CLIP4, CAP-Gly domain-containing linker protein 4 in Homo sapiens

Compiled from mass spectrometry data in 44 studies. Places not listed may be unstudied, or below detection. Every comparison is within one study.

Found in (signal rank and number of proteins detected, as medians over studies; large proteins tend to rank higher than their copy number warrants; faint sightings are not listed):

- NT2-D1 cells	rank 2000 of 4800 (1 study)
- bronchial epithelial cells (Homo sapiens with Severe acute respiratory syndrome-related coronavirus)	rank 2100 of 5400 (1 study)
- bronchial epithelial cells	rank 2500 of 5500 (1 study)
- bronchial epithelial cells (Homo sapiens with Severe acute respiratory syndrome coronavirus 2)	rank 2500 of 5400 (1 study)
- renal proximal tubular epithelial cells (Homo sapiens with BK polyomavirus)	rank 2800 of 6400 (1 study)
- renal proximal tubular epithelial cells	rank 2900 of 6400 (1 study)
- LS180 cells	rank 3900 of 11000 (1 study)
- SW1990 cells	rank 3200 of 7000 (1 study)
- Calu-3 cells (Homo sapiens with Severe acute respiratory syndrome coronavirus 2)	rank 3300 of 7500 (2 studies, 3200 to 3500)
- luminal progenitor cells	rank 3000 of 5800 (1 study)
- DAOY cells	rank 3800 of 7000 (1 study)
- Panc 10.05 cells	rank 3400 of 5500 (1 study)
- skin organoid epidermis	rank 4000 of 7100 (1 study)
- prefrontal cortex	rank 4600 of 8500 (1 study)
- A549 cells	rank 4400 of 7400 (3 studies, 4200 to 6300)
- Jurkat cells	rank 4500 of 7600 (2 studies, 4300 to 4700)
- GSC456 glioblastoma stem cells	rank 4400 of 7000 (1 study)
- organotypic epidermis	rank 4700 of 6700 (1 study)
- ARPE-19 cells	rank 5300 of 8300 (1 study)
- MDA-MB-231 cells	rank 5100 of 7700 (3 studies, 3600 to 6700)
- urothelial cells	rank 5100 of 7500 (1 study)
- SU.86.86 cells	rank 5500 of 7900 (1 study)
- KCNR cells	rank 6100 of 8700 (1 study)
- SK-MEL-28 cells	rank 7100 of 11000 (1 study)

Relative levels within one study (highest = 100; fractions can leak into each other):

- HCC1937 cells 100, HCC70 cells 90, HCC1569 cells 60, BT-549 cells 50, down to LCC2 cells 31
- HCC38 cells 100, SUM149PT cells 87, HCC1143 cells 84, CAL-51 cells 77, down to T47D cells 50
- SW1990 cells 100, Panc 10.05 cells 76, PANC-1 cells 42, HPAC cells 32, down to AsPC-1 cells 23

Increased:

- auxin-induced UPF1 depletion (24 h) vs DMSO, in human HCT116 cells with auxin-inducible degron-tagged UPF1: 1.8-fold (n=4)
- MG132 (from 2 h after infection) vs no MG132, in vaccinia virus infection at 12 h, in human HFFF-TERT fibroblasts: 2.2-fold (n=3)
- PHD2 and GSTP1 double knockout vs control, in human HT29 colorectal cancer cells: 1.7-fold (n=3)
- replicative senescent vs proliferative, both ATP-supplemented, in NP-40-soluble fraction of human IMR90 lung fibroblasts: 1.6-fold (n=4)
- 8 uM Bortezomib (4 h) vs untreated, proliferative cells, in human IMR90 lung fibroblasts: 1.6-fold (n=4)
- 8 uM Bortezomib (4 h) vs untreated, senescent cells, in human IMR90 lung fibroblasts: 1.9-fold (n=4)
- large cell neuroendocrine carcinoma vs adenocarcinoma, in early-stage non-small cell lung cancer tumours: 1.4-fold (n=10)
- palbociclib (7 days) vs DMSO, in serum-containing medium, in human MDA-MB-231 breast cancer cells: 1.4-fold (n=2)
- Nutlin-3a (24 h) vs DMSO, in parental cells, in human U2OS osteosarcoma cells: 1.7-fold (n=10)

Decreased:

- 22Rv1 prostate cancer cells vs benign RWPE-1 cells, both in MEM, in human 22Rv1 prostate cancer cells vs human RWPE-1 benign prostate epithelial cells: quantified only in RWPE-1 MEM (n=3)
- IFN-beta deltaS13 10x vs mock, in human A549 lung epithelial cells carrying an ISG15-promoter Renilla reporter (AIR cells): 1.7-fold (n=3)
- MVA infection (8 h) vs mock-infected, in human HFFF-TERT telomerase-immortalised foreskin fibroblasts: 2.2-fold (n=2)
- MVA infection (12 h) vs mock-infected, in human HFFF-TERT telomerase-immortalised foreskin fibroblasts: 3.1-fold (n=2)
- MVA infection (18 h) vs mock-infected, in human HFFF-TERT telomerase-immortalised foreskin fibroblasts: 3.3-fold (n=2)
- MVA infection with cytosine arabinoside (18 h) vs mock-infected, in human HFFF-TERT telomerase-immortalised foreskin fibroblasts: 1.9-fold (n=2)
- iPSC 201B7 vs parental dermal fibroblasts, in human induced pluripotent stem cells 201B7 vs human dermal fibroblasts HDF1388 in culture: quantified only in Fibroblasts (n=3)
- LNCaP prostate cancer cells vs benign RWPE-1 cells, both in MEM, in human LNCaP prostate cancer cells vs human RWPE-1 benign prostate epithelial cells: quantified only in RWPE-1 MEM (n=3)
- TGF-β1 vs untreated, in human LX-2 hepatic stellate cell line lysates: 2.5-fold (n=6)
- Benzyl-alpha-GalNAc vs untreated, in human MNT-1 melanoma cells: 1.9-fold (n=4)
- PRLX-93936 (500 nM, 10 h) vs DMSO, in human PANC-1 pancreatic cancer cells: 1.5-fold (n=3)
- 5 uM brequinar (24 h) vs DMSO, in human PaTu-8988T pancreatic cancer cells: 1.8-fold (n=3)
- PC3 prostate cancer cells vs benign RWPE-1 cells, both in MEM, in human PC3 prostate cancer cells vs human RWPE-1 benign prostate epithelial cells: quantified only in RWPE-1 MEM (n=3)
- KSFM vs MEM culture medium in RWPE-1 cells, in human RWPE-1 benign prostate epithelial cells: 1.9-fold (n=3)
- 10 µM TBBPS vs DMSO (4 days), in in vitro differentiated human SGBS adipocytes: 1.5-fold (n=4)
- rosiglitazone vs DMSO (8 days), in in vitro differentiated human SGBS adipocytes: 1.5-fold (n=3)
- 10 µM TBBPS vs DMSO (8 days), in in vitro differentiated human SGBS adipocytes: 1.5-fold (n=4)

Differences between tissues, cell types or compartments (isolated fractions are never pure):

- nucleus vs cytosol, resting cells, in Homo sapiens CD4+ T cells: 5-fold lower (n=3)
- membrane/organelle fraction vs cytosol, resting cells, in Homo sapiens CD4+ T cells: 3-fold lower (n=3)

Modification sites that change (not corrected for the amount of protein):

- K672 acetylation (Q8N3C7): HDAC3 knockout with catalytically inactive HDAC3 vs wild type, in human HAP1 cells: 1.4-fold lower (n=3)
- S562 phosphorylation (Q8N3C7): 10% serum (10 min) vs untreated, in human cardiac myocytes (HCM) in culture: 6.8-fold lower (n=4)
- S581 phosphorylation (Q8N3C7): 10% serum (10 min) vs untreated, in human HaCaT cells: 11-fold higher (n=4)
- S581 phosphorylation (Q8N3C7): 10% serum (10 min) vs untreated, in human ML-1 cells: 2.1-fold higher (n=4)
- S609 phosphorylation (Q8N3C7): 10% serum (10 min) vs untreated, in human cardiac myocytes (HCM) in culture: 1.7-fold higher (n=4)
- S609 phosphorylation (Q8N3C7): activation for 18 h vs unstimulated, in human Jurkat T cells: 1.6-fold lower (n=3)
- S609 phosphorylation (Q8N3C7): 10% serum (10 min) vs untreated, in human ML-1 cells: 3-fold higher (n=4)
- S609 phosphorylation (Q8N3C7): USP7 inhibitor (2 h) vs untreated, in human retinal pigment epithelial cells: 1.3-fold higher (n=3)
- S609 phosphorylation (Q8N3C7): USP7 inhibitor (4 h) vs untreated, in human retinal pigment epithelial cells: 1.7-fold higher (n=2)